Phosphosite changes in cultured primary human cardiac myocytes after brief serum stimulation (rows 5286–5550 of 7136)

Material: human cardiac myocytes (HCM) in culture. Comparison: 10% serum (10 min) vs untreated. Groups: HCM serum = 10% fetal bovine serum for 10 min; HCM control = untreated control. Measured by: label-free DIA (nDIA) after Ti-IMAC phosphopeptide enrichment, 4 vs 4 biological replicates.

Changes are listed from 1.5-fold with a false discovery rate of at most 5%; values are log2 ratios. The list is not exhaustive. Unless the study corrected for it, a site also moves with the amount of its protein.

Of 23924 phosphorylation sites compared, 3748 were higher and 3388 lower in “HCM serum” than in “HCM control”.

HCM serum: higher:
gene	site	accession	name	log2_fold_change	consistent_replicates	q
MDC1	T1425	Q14676	Mediator of DNA damage checkpoint protein 1	+1.1	4/4	0.02
PWWP3A	S326	Q2TAK8	PWWP domain-containing DNA repair factor 3A	+1.1	4/4	0.0004
ARHGAP5	S1124	Q13017	Rho GTPase-activating protein 5	+1.1	4/4	0.0003
JADE1	S743	Q6IE81	Protein Jade-1	+1.1	4/4	0.02
RBX1	T9	P62877	E3 ubiquitin-protein ligase RBX1	+1.1	4/4	0.01
MGA	S1208	Q8IWI9	MAX gene-associated protein	+1.1	4/4	0.05
TP53BP2	S569	Q13625	Apoptosis-stimulating of p53 protein 2	+1.1	4/4	0.0007
JPT1	S115	Q9UK76	Jupiter microtubule associated homolog 1	+1.1	4/4	0.0009
FGD1	S135	P98174	FYVE, RhoGEF and PH domain-containing protein 1	+1.1	4/4	2e-05
SLC4A1AP	S90	Q9BWU0	Kanadaptin	+1.1	4/4	0.0004
SOCS6	S311	O14544	Suppressor of cytokine signaling 6	+1.1	4/4	0.0005
EPS8	T223	Q12929	Epidermal growth factor receptor kinase substrate 8	+1.1	4/4	0.003
MTCL1	S1399	Q9Y4B5	Microtubule cross-linking factor 1	+1.1	4/4	0.002
SPATA2L	S317	Q8IUW3	Spermatogenesis-associated protein 2-like protein	+1.1	4/4	0.0005
SHROOM3	S913	Q8TF72	Protein Shroom3	+1.1	4/4	0.05
GULP1	S211	Q9UBP9	PTB domain-containing engulfment adapter protein 1	+1.1	4/4	0.0005
PTPN13	S1082	Q12923	Tyrosine-protein phosphatase non-receptor type 13	+1.1	4/4	0.008
PDE4DIP	S1383	Q5VU43	Myomegalin	+1.1	4/4	0.001
TBC1D4	T568	O60343	TBC1 domain family member 4	+1.1	4/4	9e-05
GPRIN1	S895	Q7Z2K8	G protein-regulated inducer of neurite outgrowth 1	+1.1	4/4	0.0006
MON1A	S188	Q86VX9	Vacuolar fusion protein MON1 homolog A	+1.1	4/4	2e-05
MICAL3	S1156	Q7RTP6	[F-actin]-monooxygenase MICAL3	+1.1	4/4	0.0007
IFT122	S1155	Q9HBG6	Intraflagellar transport protein 122 homolog	+1.1	4/4	0.04
SH3BP2	S278	P78314	SH3 domain-binding protein 2	+1.1	4/4	0.002
HPS4	S355	Q9NQG7	BLOC-3 complex member HPS4	+1.1	4/4	8e-05
GIPC1	S247	O14908	PDZ domain-containing protein GIPC1	+1.1	4/4	0.008
RNF213	S217	Q63HN8	E3 ubiquitin-protein ligase RNF213	+1.1	4/4	0.0002
GTF3C3	S282	Q9Y5Q9	General transcription factor 3C polypeptide 3	+1.1	4/4	0.02
VIM	T436	P08670	Vimentin	+1.1	4/4	0.0001
OFD1	S774	O75665	Centriole and centriolar satellite protein OFD1	+1.1	4/4	0.04
BRPF3	S886	Q9ULD4	Bromodomain and PHD finger-containing protein 3	+1.1	4/4	0.03
ARHGAP18	S263	Q8N392	Rho GTPase-activating protein 18	+1.1	4/4	0.0004
CRYBG3	S931	Q68DQ2	Very large A-kinase anchor protein	+1.1	4/4	2e-05
ULK1	S522	O75385	Serine/threonine-protein kinase ULK1	+1.1	4/4	0.02
DIAPH3	S1091	Q9NSV4	Protein diaphanous homolog 3	+1.1	4/4	0.004
ETV5	S248	P41161	ETS translocation variant 5	+1.1	4/4	2e-05
INTS10	S231	Q9NVR2	Integrator complex subunit 10	+1.1	4/4	0.0004
BNC2	S829	Q6ZN30	Zinc finger protein basonuclin-2	+1.1	4/4	0.003
NHSL2	S342	Q5HYW2	NHS-like protein 2	+1.1	4/4	3e-05
PIP4P2	T22	Q8N4L2	Type 2 phosphatidylinositol 4,5-bisphosphate 4-phosphatase	+1.1	4/4	6e-06
SPEG	S2015	Q15772	Striated muscle preferentially expressed protein kinase	+1.1	4/4	0.04
TSHZ1	S830	Q6ZSZ6	Teashirt homolog 1	+1.1	4/4	0.006
CHTOP	S40	Q9Y3Y2	Chromatin target of PRMT1 protein	+1.1	4/4	0.02
NDRG3	S361	Q9UGV2	Protein NDRG3	+1.1	4/4	0.02
TXLNG	S97	Q9NUQ3	Gamma-taxilin	+1.1	4/4	0.0007
MICAL1	S625	Q8TDZ2	[F-actin]-monooxygenase MICAL1	+1.1	4/4	0.004
GIT2	S568	Q14161	ARF GTPase-activating protein GIT2	+1.1	4/4	0.005
ZFYVE16	S896	Q7Z3T8	Zinc finger FYVE domain-containing protein 16	+1.1	4/4	1e-05
IRS1	S1142	P35568	Insulin receptor substrate 1	+1.1	4/4	0.0001
TP53BP2	S783	Q13625	Apoptosis-stimulating of p53 protein 2	+1.1	4/4	0.0004
GARRE1	S129	O15063	Granule associated Rac and RHOG effector protein 1	+1.1	4/4	0.04
ARMCX2	T73	Q7L311	Armadillo repeat-containing X-linked protein 2	+1.1	4/4	0.0009
ARHGAP6	S939	O43182	Rho GTPase-activating protein 6	+1.1	4/4	7e-05
CEP350	S1265	Q5VT06	Centrosome-associated protein 350	+1.1	4/4	0.03
RANBP2	S1509	P49792	E3 SUMO-protein ligase RanBP2	+1.1	4/4	0.002
RAPGEF6	S1241	Q8TEU7	Rap guanine nucleotide exchange factor 6	+1.1	4/4	0.05
RAPGEF6	S1237	Q8TEU7	Rap guanine nucleotide exchange factor 6	+1.1	4/4	0.05
SLC12A2	S77	P55011	Solute carrier family 12 member 2	+1.1	4/4	0.008
PHACTR4	S628	Q8IZ21	Phosphatase and actin regulator 4	+1.1	4/4	0.0008
UBR4	S362	Q5T4S7	E3 ubiquitin-protein ligase UBR4	+1.1	4/4	0.0002
STK38	S264	Q15208	Serine/threonine-protein kinase 38	+1.1	4/4	0.0008
SETD2	S754	Q9BYW2	Histone-lysine N-methyltransferase SETD2	+1.1	4/4	0.001
JPT2	S30	Q9H910	Jupiter microtubule associated homolog 2	+1.1	4/4	0.0002
NFIX	S265	Q14938	Nuclear factor 1 X-type	+1.1	4/4	5e-05
NCOA6	S2018	Q14686	Nuclear receptor coactivator 6	+1.1	4/4	0.0003
SLC2A10	S527	O95528	Solute carrier family 2, facilitated glucose transporter member 10	+1.1	4/4	0.0002
PIK3R2	S263	O00459	Phosphatidylinositol 3-kinase regulatory subunit beta	+1.1	4/4	0.02
MTDH	S494	Q86UE4	Protein LYRIC	+1.1	4/4	2e-05
LPP	T325	Q93052	Lipoma-preferred partner	+1.1	4/4	0.0008
ZBTB20	S432	Q9HC78	Zinc finger and BTB domain-containing protein 20	+1.1	4/4	0.01
SEC16A	S1964	O15027	Protein transport protein Sec16A	+1.1	4/4	2e-05
TENT2	S62	Q6PIY7	Poly(A) RNA polymerase GLD2	+1.1	4/4	0.004
ARHGAP31	S1080	Q2M1Z3	Rho GTPase-activating protein 31	+1.1	4/4	0.05
NMT1	S83	P30419	Glycylpeptide N-tetradecanoyltransferase 1	+1.1	4/4	0.0001
SETDB1	S1184	Q15047	Histone-lysine N-methyltransferase SETDB1	+1.1	4/4	0.006
ABLIM3	S570	O94929	Actin-binding LIM protein 3	+1.1	4/4	0.05
ASH1L	S557	Q9NR48	Histone-lysine N-methyltransferase ASH1L	+1.1	4/4	0.0009
AGAP1	S422	Q9UPQ3	Arf-GAP with GTPase, ANK repeat and PH domain-containing protein 1	+1.1	4/4	9e-05
ACIN1	S710	Q9UKV3	Apoptotic chromatin condensation inducer in the nucleus	+1.1	4/4	0.003
GATA4	S417	P43694	Transcription factor GATA-4	+1.1	4/4	0.02
ANK3	S2625	Q12955	Ankyrin-3	+1.1	4/4	0.01
PHF3	S1758	Q92576	PHD finger protein 3	+1.1	4/4	0.02
TNS1	Y734	Q9HBL0	Tensin-1	+1.1	4/4	0.03
TFEB	S467	P19484	Transcription factor EB	+1.1	4/4	0.003
RAI1	T1068	Q7Z5J4	Retinoic acid-induced protein 1	+1.1	4/4	0.009
SSBP3	T360	Q9BWW4	Single-stranded DNA-binding protein 3	+1.1	4/4	1e-05
WASHC2A	S1328	Q641Q2	WASH complex subunit 2A	+1.1	4/4	0.03
RAB3IL1	S168	Q8TBN0	Guanine nucleotide exchange factor for Rab-3A	+1.1	4/4	9e-05
FAM171A1	T452	Q5VUB5	Protein FAM171A1	+1.1	4/4	0.0002
PRUNE2	S737	Q8WUY3	Protein prune homolog 2	+1.1	4/4	0.03
RBM34	S14	P42696	RNA-binding protein 34	+1.1	4/4	0.001
KMT2A	S2796	Q03164	Histone-lysine N-methyltransferase 2A	+1.1	4/4	0.02
ALKBH5	S361	Q6P6C2	RNA demethylase ALKBH5	+1.1	4/4	3e-05
TRIO	S2455	O75962	Triple functional domain protein	+1.1	4/4	1e-05
TRIO	S2459	O75962	Triple functional domain protein	+1.1	4/4	1e-05
TOP2B	S1550	Q02880	DNA topoisomerase 2-beta	+1.1	4/4	0.05
IWS1	S720	Q96ST2	Protein IWS1 homolog	+1.1	4/4	0.03
MTCL1	T315	Q9Y4B5	Microtubule cross-linking factor 1	+1.1	4/4	6e-05
GIGYF1	S28	O75420	GRB10-interacting GYF protein 1	+1.1	4/4	0.008
KIAA1217	S1899	Q5T5P2	Sickle tail protein homolog	+1.1	4/4	0.05
ANK3	S4342	Q12955	Ankyrin-3	+1.1	4/4	2e-05
VAPB	S206	O95292	Vesicle-associated membrane protein-associated protein B/C	+1.1	4/4	0.001
FKBP15	S326	Q5T1M5	FK506-binding protein 15	+1.1	4/4	0.0004
KCTD1	S12	Q719H9	BTB/POZ domain-containing protein KCTD1	+1.1	4/4	0.03
ANK3	S4298	Q12955	Ankyrin-3	+1.1	4/4	5e-05
ARHGEF17	S1663	Q96PE2	Rho guanine nucleotide exchange factor 17	+1.1	4/4	0.001
SEC16A	S201	O15027	Protein transport protein Sec16A	+1.1	4/4	3e-05
OSBPL8	S68	Q9BZF1	Oxysterol-binding protein-related protein 8	+1.1	4/4	0.0002
ARHGEF18	S1312	Q6ZSZ5	Rho guanine nucleotide exchange factor 18	+1.1	4/4	8e-06
PRRC2A	S1106	P48634	Protein PRRC2A	+1.1	4/4	0.005
RIPK2	S531	O43353	Receptor-interacting serine/threonine-protein kinase 2	+1.1	4/4	0.001
LIMK1	S298	P53667	LIM domain kinase 1	+1.1	4/4	0.008
FAM91A1	S355	Q658Y4	Protein FAM91A1	+1.1	4/4	0.02
IRF2BPL	S69	Q9H1B7	Probable E3 ubiquitin-protein ligase IRF2BPL	+1.1	4/4	0.001
VAMP3	S44	Q15836	Vesicle-associated membrane protein 3	+1.1	4/4	8e-05
SMTN	T253	P53814	Smoothelin	+1.0	4/4	0.03
MAP4K4	S602	O95819	Mitogen-activated protein kinase kinase kinase kinase 4	+1.0	4/4	0.002
HEBP2	S141	Q9Y5Z4	Heme-binding protein 2	+1.0	4/4	0.01
MGA	S851	Q8IWI9	MAX gene-associated protein	+1.0	4/4	0.0002
FMNL2	S1018	Q96PY5	Formin-like protein 2	+1.0	4/4	0.03
ETV3	T157	P41162	ETS translocation variant 3	+1.0	4/4	0.05
ZC3H13	S1240	Q5T200	Zinc finger CCCH domain-containing protein 13	+1.0	4/4	0.01
RAB13	Y5	P51153	Ras-related protein Rab-13	+1.0	4/4	0.004
DMXL1	S574	Q9Y485	DmX-like protein 1	+1.0	4/4	8e-05
PRR14	S277	Q9BWN1	Proline-rich protein 14	+1.0	4/4	0.04
ADD3	S402	Q9UEY8	Gamma-adducin	+1.0	4/4	7e-05
SELENON	S13	Q9NZV5	Selenoprotein N	+1.0	4/4	0.002
ZNF609	S467	O15014	Zinc finger protein 609	+1.0	4/4	5e-05
ZC3H12C	S517	Q9C0D7	Probable ribonuclease ZC3H12C	+1.0	4/4	0.0003
ZNF318	S527	Q5VUA4	Zinc finger protein 318	+1.0	4/4	0.008
FAM171A2	S669	A8MVW0	Protein FAM171A2	+1.0	4/4	0.02
RGCC	S97	Q9H4X1	Regulator of cell cycle RGCC	+1.0	4/4	0.007

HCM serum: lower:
symbol	site	accession	description	log2_fold_change	consistent_replicates	q
MAPK9	Y185	P45984	Mitogen-activated protein kinase 9	-0.9	4/4	0.05
KSR1	S334	Q8IVT5	Kinase suppressor of Ras 1	-0.9	4/4	0.01
UBXN7	S288	O94888	UBX domain-containing protein 7	-0.9	4/4	0.04
MRTFA	S807	Q969V6	Myocardin-related transcription factor A	-0.9	4/4	0.02
PRRC2A	S204	P48634	Protein PRRC2A	-0.9	4/4	0.02
H1-10	S2	Q92522	Histone H1.10	-0.9	4/4	0.006
KMT2D	S1950	O14686	Histone-lysine N-methyltransferase 2D	-0.9	4/4	0.003
FAM117A	S428	Q9C073	Protein FAM117A	-0.9	4/4	0.001
RHBDF1	S92	Q96CC6	Inactive rhomboid protein 1	-0.9	4/4	0.001
CDC42EP3	S108	Q9UKI2	Cdc42 effector protein 3	-0.9	4/4	0.02
RAPGEF6	S1157	Q8TEU7	Rap guanine nucleotide exchange factor 6	-0.9	4/4	0.0005
CLASP1	S559	Q7Z460	CLIP-associating protein 1	-0.9	4/4	0.002
EXOC7	S250	Q9UPT5	Exocyst complex component 7	-0.9	4/4	0.0001
CEP170	S1260	Q5SW79	Centrosomal protein of 170 kDa	-0.9	4/4	0.0006
LIMD1	S421	Q9UGP4	LIM domain-containing protein 1	-0.9	4/4	0.004
MPZL1	S208	O95297	Myelin protein zero-like protein 1	-0.9	4/4	0.0006
ABL1	S718	P00519	Tyrosine-protein kinase ABL1	-0.9	4/4	0.01
PEAK1	S1081	Q9H792	Inactive tyrosine-protein kinase PEAK1	-0.9	4/4	0.008
TAF9B	T156	Q9HBM6	Transcription initiation factor TFIID subunit 9B	-0.9	4/4	0.007
SEPTIN9	S85	Q9UHD8	Septin-9	-0.9	4/4	0.03
GATAD2A	T49	Q86YP4	Transcriptional repressor p66-alpha	-0.9	4/4	0.0001
TMUB1	T71	Q9BVT8	Transmembrane and ubiquitin-like domain-containing protein 1	-0.9	4/4	7e-05
ARHGEF2	S163	Q92974	Rho guanine nucleotide exchange factor 2	-0.9	4/4	9e-05
BRD3	S263	Q15059	Bromodomain-containing protein 3	-0.9	4/4	0.01
PPP1R13L	S526	Q8WUF5	RelA-associated inhibitor	-0.9	4/4	0.02
RLF	S1628	Q13129	Zinc finger protein Rlf	-0.9	4/4	0.01
TNFAIP3	S575	P21580	Tumor necrosis factor alpha-induced protein 3	-0.9	4/4	0.009
SRF	S224	P11831	Serum response factor	-0.9	4/4	0.0002
CAMK2G	T287	Q13555	Calcium/calmodulin-dependent protein kinase type II subunit gamma	-0.9	4/4	0.02
NADK	S64	O95544	NAD kinase	-0.9	4/4	0.02
XRN2	S678	Q9H0D6	5'-3' exoribonuclease 2	-0.9	4/4	0.05
NHSL3	S545	Q9P206	NHS-like protein 3	-0.9	4/4	6e-05
GSK3B	S25	P49841	Glycogen synthase kinase-3 beta	-0.9	4/4	0.002
MKI67	S584	P46013	Proliferation marker protein Ki-67	-0.9	4/4	0.04
LZTS1	S233	Q9Y250	Leucine zipper putative tumor suppressor 1	-0.9	4/4	0.0001
YWHAZ	S110	P63104	14-3-3 protein zeta/delta	-0.9	4/4	0.04
MARK2	S631	Q7KZI7	Serine/threonine-protein kinase MARK2	-0.9	4/4	0.02
RRAD	S26	P55042	GTP-binding protein RAD	-0.9	4/4	0.02
AHNAK2	S2336	Q8IVF2	Protein AHNAK2	-0.9	4/4	0.02
RC3H1	S462	Q5TC82	Roquin-1	-0.9	4/4	0.0003
ZEB1	T702	P37275	Zinc finger E-box-binding homeobox 1	-0.9	4/4	0.0001
TOB1	S205	P50616	Protein Tob1	-0.9	4/4	0.001
RAPGEF2	S1095	Q9Y4G8	Rap guanine nucleotide exchange factor 2	-0.9	4/4	0.03
SMARCA4	T3	P51532	SWI/SNF-related matrix-associated actin-dependent regulator of chromatin subfamily A member 4	-0.9	4/4	0.04
TFRC	S24	P02786	Transferrin receptor protein 1	-0.9	4/4	0.0006
SRGAP2	S427	O75044	SLIT-ROBO Rho GTPase-activating protein 2	-0.9	4/4	0.002
SLC26A6	S755	Q9BXS9	Solute carrier family 26 member 6	-0.9	4/4	0.04
CEBPD	S256	P49716	CCAAT/enhancer-binding protein delta	-0.9	4/4	0.008
PHRF1	S867	Q9P1Y6	PHD and RING finger domain-containing protein 1	-0.9	4/4	0.04
MYO1D	S571	O94832	Unconventional myosin-Id	-0.9	4/4	0.03
MAP7D1	S366	Q3KQU3	MAP7 domain-containing protein 1	-0.9	4/4	0.0001
RECQL5	T839	O94762	ATP-dependent DNA helicase Q5	-0.9	4/4	0.02
PLEC	S4037	Q15149	Plectin	-0.9	4/4	0.01
PTK2	S29	Q05397	Focal adhesion kinase 1	-0.9	4/4	0.004
NEK1	S428	Q96PY6	Serine/threonine-protein kinase Nek1	-0.9	4/4	0.002
SLC20A2	S321	Q08357	Sodium-dependent phosphate transporter 2	-0.9	4/4	0.02
PI4KA	T250	P42356	Phosphatidylinositol 4-kinase alpha	-0.9	4/4	9e-05
EIF4G2	S454	P78344	Eukaryotic translation initiation factor 4 gamma 2	-0.9	4/4	0.003
DYRK2	S48	Q92630	Dual specificity tyrosine-phosphorylation-regulated kinase 2	-0.9	4/4	0.02
MYCBP2	T2683	O75592	E3 ubiquitin-protein ligase MYCBP2	-0.9	4/4	0.002
SLC12A2	T230	P55011	Solute carrier family 12 member 2	-0.9	4/4	0.004
ASCC3	S2195	Q8N3C0	Activating signal cointegrator 1 complex subunit 3	-0.9	4/4	0.0002
MEDAG	S264	Q5VYS4	Mesenteric estrogen-dependent adipogenesis protein	-0.9	4/4	0.002
MELK	S356	Q14680	Maternal embryonic leucine zipper kinase	-0.9	4/4	0.04
MTDH	S568	Q86UE4	Protein LYRIC	-0.9	4/4	0.007
CAMSAP1	S1400	Q5T5Y3	Calmodulin-regulated spectrin-associated protein 1	-0.9	4/4	0.003
RICTOR	S1346	Q6R327	Rapamycin-insensitive companion of mTOR	-0.9	4/4	0.003
BAG3	S275	O95817	BAG family molecular chaperone regulator 3	-0.9	4/4	0.0006
NCOR2	S956	Q9Y618	Nuclear receptor corepressor 2	-0.9	4/4	0.01
DOCK10	S1289	Q96BY6	Dedicator of cytokinesis protein 10	-0.9	4/4	0.05
PDLIM7	S111	Q9NR12	PDZ and LIM domain protein 7	-0.9	4/4	0.005
STRADA	S46	Q7RTN6	STE20-related kinase adapter protein alpha	-0.9	4/4	0.05
ANLN	S225	Q9NQW6	Anillin	-0.9	4/4	0.01
FAM171A1	S443	Q5VUB5	Protein FAM171A1	-0.9	4/4	0.0007
IRF2BP2	S457	Q7Z5L9	Interferon regulatory factor 2-binding protein 2	-0.9	4/4	0.0001
ABL2	Y80	P42684	Tyrosine-protein kinase ABL2	-0.9	4/4	0.002
COL6A3	T2744	P12111	Collagen alpha-3(VI) chain	-0.9	4/4	0.03
CEP89	S221	Q96ST8	Centrosomal protein of 89 kDa	-0.9	4/4	0.008
ARL3	S5	P36405	ADP-ribosylation factor-like protein 3	-0.9	4/4	0.02
AMOTL1	S269	Q8IY63	Angiomotin-like protein 1	-0.9	4/4	5e-05
CD2AP	S256	Q9Y5K6	CD2-associated protein	-0.9	4/4	0.05
GMIP	S914	Q9P107	GEM-interacting protein	-0.9	4/4	0.04
EIF3F	S258	O00303	Eukaryotic translation initiation factor 3 subunit F	-0.9	4/4	0.002
MYO9A	S743	B2RTY4	Unconventional myosin-IXa	-0.9	4/4	0.01
CAPNS1	S70	P04632	Calpain small subunit 1	-0.9	4/4	0.004
THOC1	S2	Q96FV9	THO complex subunit 1	-0.9	4/4	0.02
TRPM7	S1404	Q96QT4	Transient receptor potential cation channel subfamily M member 7	-0.9	4/4	0.0002
CSF1	S533	P09603	Macrophage colony-stimulating factor 1	-0.9	4/4	0.03
YJU2B	S332	P13994	Probable splicing factor YJU2B	-0.9	4/4	0.02
AHNAK2	S1841	Q8IVF2	Protein AHNAK2	-0.9	4/4	0.005
AHNAK2	S1511	Q8IVF2	Protein AHNAK2	-0.9	4/4	0.005
AHNAK2	S1181	Q8IVF2	Protein AHNAK2	-0.9	4/4	0.005
AHNAK2	S2501	Q8IVF2	Protein AHNAK2	-0.9	4/4	0.005
PXN	S244	P49023	Paxillin	-0.9	4/4	0.01
SMARCA2	S288	P51531	SWI/SNF-related matrix-associated actin-dependent regulator of chromatin subfamily A member 2	-0.9	4/4	0.0003
SMG6	S28	Q86US8	Telomerase-binding protein EST1A	-0.9	4/4	0.01
TMEM94	S473	Q12767	Transmembrane protein 94	-0.9	4/4	0.05
MACF1	S3331	Q9UPN3	Microtubule-actin cross-linking factor 1, isoforms 1/2/3/4/5	-0.9	4/4	0.001
UBR2	S1050	Q8IWV8	E3 ubiquitin-protein ligase UBR2	-0.9	4/4	0.04
S1PR2	T351	O95136	Sphingosine 1-phosphate receptor 2	-0.9	4/4	0.04
FMN2	S482	Q9NZ56	Formin-2	-0.9	4/4	0.004
PRKD3	S27	O94806	Serine/threonine-protein kinase D3	-0.9	4/4	0.0003
TAF3	S755	Q5VWG9	Transcription initiation factor TFIID subunit 3	-0.9	4/4	0.02
WDR47	S578	O94967	WD repeat-containing protein 47	-0.9	4/4	0.02
SEC23IP	S126	Q9Y6Y8	SEC23-interacting protein	-0.9	4/4	0.004
MEF2C	S222	Q06413	Myocyte-specific enhancer factor 2C	-0.9	4/4	6e-05
ARFGAP3	S212	Q9NP61	ADP-ribosylation factor GTPase-activating protein 3	-0.9	4/4	0.03
SLC7A6OS	S168	Q96CW6	Probable RNA polymerase II nuclear localization protein SLC7A6OS	-0.9	4/4	0.01
ZNF526	S187	Q8TF50	Zinc finger protein 526	-0.9	4/4	0.02
CLASP1	S594	Q7Z460	CLIP-associating protein 1	-0.9	4/4	0.002
MAP3K3	S355	Q99759	Mitogen-activated protein kinase kinase kinase 3	-0.9	4/4	3e-05
FILIP1L	S1013	Q4L180	Filamin A-interacting protein 1-like	-0.9	4/4	0.006
MARK3	S469	P27448	MAP/microtubule affinity-regulating kinase 3	-0.9	4/4	7e-05
ZNF532	S602	Q9HCE3	Zinc finger protein 532	-0.9	4/4	0.04
IRF2BPL	T286	Q9H1B7	Probable E3 ubiquitin-protein ligase IRF2BPL	-0.9	4/4	0.004
PEAR1	S795	Q5VY43	Platelet endothelial aggregation receptor 1	-0.9	4/4	0.004
MED1	T805	Q15648	Mediator of RNA polymerase II transcription subunit 1	-0.9	4/4	0.004
DVL3	S125	Q92997	Segment polarity protein dishevelled homolog DVL-3	-0.9	4/4	0.007
DNAJC2	S47	Q99543	DnaJ homolog subfamily C member 2	-0.9	4/4	0.0001
RNF214	S15	Q8ND24	RING finger protein 214	-0.9	4/4	0.004
GPX1	S153	P07203	Glutathione peroxidase 1	-0.9	4/4	0.002
PALM	S171	O75781	Paralemmin-1	-0.9	4/4	0.008
LIMA1	S596	Q9UHB6	LIM domain and actin-binding protein 1	-0.9	4/4	0.0007
FLNC	S1251	Q14315	Filamin-C	-0.9	4/4	0.004
ARHGDIA	S148	P52565	Rho GDP-dissociation inhibitor 1	-0.9	4/4	0.03
PPL	S14	O60437	Periplakin	-0.9	4/4	0.03
COPE	S307	O14579	Coatomer subunit epsilon	-0.9	4/4	0.03
RB1CC1	S253	Q8TDY2	RB1-inducible coiled-coil protein 1	-0.9	4/4	0.04
AGGF1	S667	Q8N302	Angiogenic factor with G patch and FHA domains 1	-0.9	4/4	0.01
UBR1	S1593	Q8IWV7	E3 ubiquitin-protein ligase UBR1	-0.9	4/4	0.03
CAMK2G	S419	Q13555	Calcium/calmodulin-dependent protein kinase type II subunit gamma	-0.9	4/4	0.05
AHNAK2	S798 and/or S1623 and/or S2613	Q8IVF2	Protein AHNAK2	-0.9	4/4	0.001
MYOF	T876	Q9NZM1	Myoferlin	-0.9	4/4	0.0006